Exocyst complex component 5 (Exoc5), Mus musculus

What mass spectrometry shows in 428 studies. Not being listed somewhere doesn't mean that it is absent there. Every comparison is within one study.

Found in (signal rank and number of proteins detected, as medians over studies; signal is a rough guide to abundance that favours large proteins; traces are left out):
• late 2-cell embryo — no. 530 of 5200 (2 studies, 520 to 540)
• MII oocytes — no. 650 of 5200 (2 studies, 440 to 860)
• liver sinusoidal endothelial cells — no. 770 of 6500 (1 study)
• late 1-cell embryo — no. 700 of 5200 (2 studies, 460 to 940)
• urine — no. 440 of 2000 (1 study)
• liver endothelial cells — no. 720 of 4100 (1 study)
• glomeruli — no. 1200 of 9700 (1 study)
• thalamus — no. 1300 of 8800 (1 study)
• gonadal white adipocytes — no. 1200 of 7600 (1 study)
• large intestine — no. 1200 of 7300 (1 study)
• lung fibroblasts — no. 1300 of 7100 (1 study)
• B16-F10 cells — no. 1400 of 7400 (1 study)
• MH22a cells — no. 1300 of 6300 (1 study)
• gonadal adipose tissue — no. 1300 of 6400 (1 study)
• cerebrospinal fluid — no. 890 of 2800 (1 study)
• Th17 cells — no. 1400 of 6000 (1 study)
• NSC-34 cells — no. 1400 of 6300 (1 study)
• prefrontal cortex — no. 1400 of 5600 (4 studies, 870 to 1400)
• embryo head — no. 1600 of 7400 (1 study)
• cortical astrocytes — no. 1600 of 6500 (1 study)
• forebrain — no. 1700 of 7600 (1 study)
• colon epithelial cells — no. 1600 of 7300 (2 studies, 1200 to 2000)
• gastric epithelial cells — no. 1300 of 4400 (1 study)
• cultured hippocampal neurons — no. 1300 of 4400 (1 study)
• subcutaneous adipose tissue — no. 1900 of 8700 (1 study)
• colon epithelium (Mus musculus with Citrobacter rodentium) — no. 1600 of 6300 (1 study)
• N9 microglia — no. 1700 of 6300 (1 study)
• brain — no. 1600 of 5400 (39 studies, middle half 1300 to 2200)
• hippocampal neurons — no. 1900 of 7300 (2 studies, 1500 to 2200)
• visceral adipose tissue — no. 2100 of 8700 (1 study)
• tail tendon — no. 1100 of 2300 (1 study)
• blood myeloid cells — no. 1700 of 6000 (1 study)
• cortical neurons — no. 1700 of 5500 (7 studies, 1400 to 3000)
• diaphragm — no. 1800 of 6100 (1 study)
• bone marrow — no. 2000 of 7600 (2 studies, 800 to 3200)
• midbrain — no. 1600 of 5100 (1 study)
• corpus callosum — no. 1600 of 5100 (2 studies, 1300 to 2000)
• cortex — no. 1700 of 5400 (2 studies, 1600 to 1700)
• reticulocytes — no. 1000 of 2000 (1 study)
• olfactory bulb — no. 1700 of 5200 (2 studies)
• primary neurons — no. 2300 of 9200 (1 study)
• cerebral cortex — no. 1700 of 4800 (14 studies, middle half 1600 to 2100)
• testis — no. 1900 of 6600 (6 studies, 1500 to 4800)
• spermatocytes — no. 2000 of 7000 (1 study)
• spinal cord macrophages — no. 2300 of 8400 (1 study)
• B16 cells — no. 1900 of 5600 (1 study)
• peritoneal macrophages — no. 2100 of 6800 (1 study)
• hippocampus — no. 1700 of 4500 (36 studies, middle half 1400 to 2100)
• nucleus accumbens — no. 1900 of 5400 (1 study)
• cortical neurons (Mus musculus with West Nile virus) — no. 1800 of 4800 (1 study)
• lung neutrophils — no. 1600 of 4000 (2 studies, 1500 to 1800)
• dentate gyrus — no. 1800 of 4700 (1 study)
• podocytes — no. 2000 of 5500 (2 studies, 1600 to 2300)
• thoracic aorta — no. 2400 of 7900 (1 study)
• ML-1 cells — no. 2200 of 7000 (1 study)
• brain endothelial cells — no. 1900 of 4900 (4 studies, 1100 to 2600)
• neural stem cells — no. 2100 of 6200 (2 studies, 1000 to 3200)
• frontal cortex — no. 2000 of 5400 (2 studies, 1500 to 2500)
• preosteoclasts — no. 2000 of 5600 (1 study)
• C2C12 cells — no. 2100 of 6100 (2 studies, 1500 to 2800)
• Hoxb8-derived neutrophils — no. 1700 of 3900 (1 study)
• ventral tegmental area — no. 1600 of 3200 (1 study)
• small intestine — no. 2200 of 6000 (2 studies, 970 to 3300)
• activated CD4+ T cells — no. 1900 of 4600 (2 studies, 1500 to 2300)
• hypothalamus — no. 2200 of 6000 (7 studies, 1400 to 3400)
• pericytes — no. 2000 of 5000 (1 study)
• bone marrow neutrophils — no. 1800 of 3800 (2 studies, 1600 to 1900)
• cultured microglia — no. 2400 of 7000 (1 study)
• cortico-hippocampal neurons — no. 1800 of 3800 (1 study)
• bone marrow-derived macrophages — no. 2300 of 6200 (8 studies, middle half 2000 to 2700)
• striatum — no. 2200 of 5700 (7 studies, 1200 to 2300)
• mast cells — no. 2400 of 6600 (1 study)
• forebrain excitatory neurons — no. 2000 of 4700 (1 study)
• spermatogonia — no. 2600 of 7300 (1 study)
• round spermatids — no. 2500 of 7000 (1 study)
• AML cells — no. 2300 of 5600 (1 study)
• kidney glomerulus — no. 2800 of 8800 (1 study)
• heart left ventricle — no. 2200 of 5100 (2 studies, 1500 to 2900)
• lymph node T cells — no. 2500 of 7000 (1 study)
• MutuDC cells — no. 2500 of 6400 (1 study)
• alveolar macrophages — no. 2000 of 4000 (1 study)
• spinal cord stem cell cultures — no. 2200 of 4900 (1 study)
• naive CD4+ T cells — no. 2000 of 4200 (2 studies, 1800 to 2200)
• glomerular endothelial cells — no. 2000 of 4000 (1 study)
• AML12 cells — no. 2400 of 5800 (2 studies, 2000 to 2800)
• pancreatic islets — no. 2700 of 7200 (4 studies, 2600 to 4000)
• blood progenitor cells — no. 2900 of 8300 (1 study)
• iKras PDAC cells — no. 2300 of 5100 (1 study)
• fibroblasts — no. 2900 of 7900 (1 study)
• mixed forebrain culture — no. 1900 of 3300 (1 study)
• peritoneal exudate cells — no. 2200 of 4700 (1 study)
• Ba/F3 cells — no. 2400 of 5300 (2 studies, 2000 to 2800)
• bEnd.3 cells — no. 2400 of 5300 (2 studies, 2100 to 2700)
• neocortex — no. 2400 of 5100 (1 study)
• B cells — no. 2700 of 6800 (2 studies, 1500 to 3900)
• peritoneal mast cells — no. 2200 of 4700 (1 study)
• lung — no. 2600 of 6300 (14 studies, middle half 1700 to 3400)
• GT1-7 cells — no. 2100 of 4200 (1 study)
• nucleus pulposus — no. 2200 of 4300 (1 study)
• Th2 cells — no. 2800 of 7200 (2 studies, 1600 to 4100)
• macrophages — no. 2500 of 5500 (2 studies, 2300 to 2700)
• colon (Mus musculus with Citrobacter rodentium) — no. 2300 of 4700 (1 study)
• mini-oocytes — no. 2600 of 6000 (1 study)
• embryonic fibroblasts — no. 2800 of 6800 (13 studies, middle half 2400 to 3400)
• forearm bone — no. 2700 of 6400 (1 study)
• microglia — no. 2700 of 6100 (8 studies, middle half 2200 to 3300)
• induced regulatory T cells — no. 2100 of 3800 (1 study)
• full-grown oocytes — no. 2300 of 4200 (1 study)
• Hoxb8-derived macrophages — no. 2500 of 5100 (2 studies, 2500 to 2600)
• paw skin — no. 2900 of 6900 (2 studies, 2500 to 3300)
• tenocytes — no. 2800 of 6200 (1 study)
• kidney — no. 2700 of 5800 (19 studies, middle half 2300 to 3300)
• inhibitory forebrain neurons — no. 2200 of 3800 (1 study)
• cerebellum — no. 2900 of 6700 (4 studies, 2000 to 3400)
• femur — no. 2800 of 6200 (1 study)
• spleen — no. 3100 of 7500 (9 studies, middle half 2500 to 3900)
• heart — no. 2500 of 4900 (11 studies, middle half 1900 to 3500)
• retina — no. 3000 of 6700 (4 studies, 2000 to 4900)
• natural killer cells — no. 2500 of 4600 (2 studies, 2300 to 2600)
• synovial fluid cells — no. 2000 of 3100 (1 study)
• NIH-3T3 cells — no. 2800 of 5700 (5 studies, 1600 to 3400)
• anterior presomitic mesoderm — no. 3200 of 7500 (1 study)
• quadriceps muscle — no. 2400 of 4200 (2 studies, 1200 to 3700)
• epididymal white adipose tissue — no. 2900 of 6200 (3 studies, 2600 to 3900)
• somites — no. 3300 of 7500 (1 study)
• CD8+ T cells — no. 3100 of 6800 (10 studies, middle half 2700 to 3500)
• sciatic nerve — no. 3200 of 7000 (3 studies, 2600 to 3400)
• E0771 cells — no. 2900 of 6000 (1 study)
• pelvis — no. 3000 of 6100 (1 study)
• sperm — no. 2600 of 4700 (2 studies, 2400 to 2800)
• posterior presomitic mesoderm — no. 3300 of 7400 (1 study)
• γδT17 cells — no. 3000 of 6100 (1 study)
• lung tumor — no. 2900 of 5500 (1 study)
• alveolar type 2 cells — no. 2400 of 3700 (1 study)
• stomach — no. 3400 of 7700 (3 studies, 1100 to 4200)
• adipose tissue — no. 3200 of 6500 (1 study)
• spinal cord neural stem cells — no. 2900 of 5400 (1 study)
• reprogrammed hepatocytes — no. 2500 of 3800 (1 study)
• distal colon — no. 3100 of 6000 (1 study)
• splenic red pulp macrophages — no. 3200 of 6400 (1 study)
• BV-2 cells — no. 3100 of 6200 (3 studies, 2200 to 4000)
• KPK cells — no. 2400 of 3700 (1 study)
• proximal colon — no. 3100 of 5900 (1 study)
• activated B cells — no. 3600 of 7800 (2 studies, 3500 to 3600)
• bone marrow inflammatory monocytes — no. 3300 of 6700 (1 study)
• hematopoietic progenitor cells — no. 3300 of 6600 (1 study)
• hippocampal CA pyramidal cell layer — no. 2500 of 3800 (1 study)
• colon — no. 3800 of 8800 (3 studies, 2600 to 4500)
• embryonic cerebral cortex — no. 3200 of 6200 (2 studies, 3100 to 3200)
• ileum — no. 3200 of 6100 (1 study)
• liver — no. 3200 of 6000 (37 studies, middle half 2400 to 3800)
• mesangial cells — no. 2400 of 3500 (1 study)
• lung adenocarcinoma cells — no. 3100 of 5500 (1 study)
• brown adipose tissue — no. 3000 of 5300 (6 studies, 800 to 4000)
• skeletal muscle — no. 2700 of 4200 (4 studies, 2200 to 4500)
• head — no. 3200 of 5800 (1 study)
• spleen B cells — no. 3200 of 5900 (2 studies, 3000 to 3500)
• cytotoxic T cells — no. 3400 of 6600 (5 studies, 3200 to 3500)
• intestinal epithelial cells — no. 3600 of 7300 (1 study)
• soleus muscle — no. 3000 of 5000 (3 studies, 2500 to 3300)
• LM3 cells — no. 3200 of 5800 (1 study)
• left atrium — no. 3100 of 5300 (2 studies, 2700 to 3500)
• right atrium — no. 3200 of 5500 (2 studies, 2700 to 3600)
• hepatocytes — no. 3600 of 7100 (2 studies, 2700 to 4500)
• dorsal root ganglion — no. 3800 of 7900 (3 studies, 880 to 3900)
• LLC cells — no. 3200 of 5500 (1 study)
• T cells — no. 3700 of 7400 (1 study)
• thymus — no. 3800 of 7900 (2 studies, 2900 to 4700)
• activated splenocytes — no. 3000 of 5000 (1 study)
• CD4+ T cells — no. 3600 of 7100 (7 studies, 2100 to 4300)
• hepatoma cells — no. 4000 of 8600 (1 study)
• calvaria — no. 2900 of 4600 (1 study)
• glomerulus — no. 2800 of 4200 (3 studies, 2500 to 3000)
• astrocytes — no. 3600 of 6800 (2 studies, 3100 to 4100)
• pancreas — no. 3800 of 7400 (2 studies, 3200 to 4300)
• leukemia stem cells — no. 3400 of 6100 (2 studies, 2500 to 4400)
• cardiomyocytes — no. 3300 of 5800 (2 studies, 3200 to 3500)
• T-cell blasts — no. 2800 of 4100 (1 study)
• bone marrow monocytes — no. 2800 of 4100 (1 study)
• neural retina — no. 3500 of 6200 (2 studies, 3000 to 4000)
• subcutaneous white adipose tissue — no. 3500 of 6100 (3 studies, 1200 to 4100)
• embryonic stem cells — no. 3600 of 6400 (9 studies, middle half 3300 to 3900)
• right ventricle — no. 3100 of 4900 (2 studies, 2900 to 3400)
• immortalized bone marrow-derived macrophages — no. 3200 of 5100 (3 studies, 2500 to 4300)
• RAW264.7 cells — no. 3400 of 5500 (2 studies, 3000 to 3700)
• immortalized macrophages — no. 3200 of 4900 (1 study)
• pluripotent stem cells — no. 3800 of 7000 (1 study)
• calvarial osteoblasts — no. 3300 of 4800 (1 study)
• small cell lung cancer cells — no. 3600 of 5700 (1 study)
• skin fibroblasts — no. 3500 of 5400 (1 study)
• left ventricle — no. 3400 of 5100 (2 studies, 3100 to 3800)
• embryo — no. 3700 of 5700 (1 study)
• gastruloids — no. 3600 of 5500 (1 study)
• BMA3.1A7 cells — no. 3700 of 5500 (1 study)
• J774A.1 cells — no. 3800 of 5900 (1 study)
• MEF cells — no. 3500 of 5100 (1 study)
• cardiac outflow tract — no. 4100 of 6200 (1 study)
• IMG microglial cells — no. 4600 of 7700 (2 studies, 4100 to 5000)
• Hepa 1-6 cells — no. 4600 of 7800 (1 study)
• ovary — no. 4300 of 6900 (2 studies, 3300 to 5400)
• Neuro-2a cells — no. 4500 of 7200 (2 studies, 4300 to 4700)
• intestine — no. 4800 of 7800 (2 studies, 4700 to 4900)
• pancreatic cancer cells — no. 4700 of 7100 (1 study)
• MIN6 cells — no. 5500 of 8300 (1 study)

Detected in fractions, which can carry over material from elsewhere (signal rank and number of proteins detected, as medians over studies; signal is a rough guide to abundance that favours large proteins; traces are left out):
• cerebral cortex, cytosol — no. 570 of 8200 (1 study)
• hippocampus, cytosol — no. 590 of 7800 (1 study)
• hippocampus, synaptosomes — no. 570 of 6400 (2 studies, 340 to 800)
• cerebral cortex, synaptosomes — no. 590 of 6400 (2 studies, 330 to 860)
• dermal microvascular endothelial cells, extracellular vesicles — no. 550 of 3300 (1 study)
• brain, membranes — no. 680 of 4300 (2 studies, 580 to 790)
• bone marrow, membranes — no. 1300 of 8900 (1 study)
• brain, synaptic vesicles — no. 770 of 3100 (1 study)
• cortical neuron neurites, neurites — no. 1100 of 4500 (1 study)
• cerebral cortex, synaptoneurosomes — no. 1700 of 8600 (1 study)
• brain microvessels, microvascular fragments — no. 1800 of 9100 (1 study)
• striatum, synaptosomes — no. 2100 of 7800 (1 study)

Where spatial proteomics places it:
• cytoplasm — liver

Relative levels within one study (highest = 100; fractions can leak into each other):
• MII oocytes 100, 4-cell embryo 92, 8-cell embryo 81, late 2-cell embryo 75, down to late 1-cell embryo 37
• brain 100, lung 92, spleen 82, bone marrow 71, down to liver 48

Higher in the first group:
• Cstb knockout vs wild type, in cerebellar synaptosomes of postnatal day 14 mice: 3.3x (n=5)
• valinomycin with oleic acid vs valinomycin alone, in mouse NIH-3T3 fibroblasts: quantified only in Valinomycin + oleic acid (n=3)
• cycloheximide vs control, in mouse NIH/3T3 fibroblasts: 1.6x (n=4)

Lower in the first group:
• Slc33a1 knockout with empty vector vs Slc33a1 cDNA add-back, in Slc33a1 knockout KPK mouse lung cancer cells: 1.4x (n=3)
• smooth muscle-specific LRP1 knockout vs wild type, in superior mesenteric artery of 14-week-old mice: quantified only in wild type (n=4)

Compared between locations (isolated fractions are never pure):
• brain capillary fraction vs whole brain lysate, in Mus musculus: 1.5x lower (n=4)
• cerebellum vs frontal cortex, in Mus musculus: 1.7x lower (n=8)
• kidney vs liver, ZT10, in Mus musculus nuclear extract: 2.4x higher (n=3)
• liver vs brain, in Mus musculus: 1.5x lower (n=2)
• liver vs brain, in Mus musculus: 1.4x lower (n=2)
• lung vs liver, ZT10, in Mus musculus nuclear extract: 2.1x higher (n=3)
• mesangial cells vs endothelial cells, in Mus musculus: 1.8x lower (n=5)
• pDC vs cDC1, in Mus musculus: 1.6x higher (n=4)
• podocytes vs endothelial cells, in Mus musculus: 1.6x lower (n=5)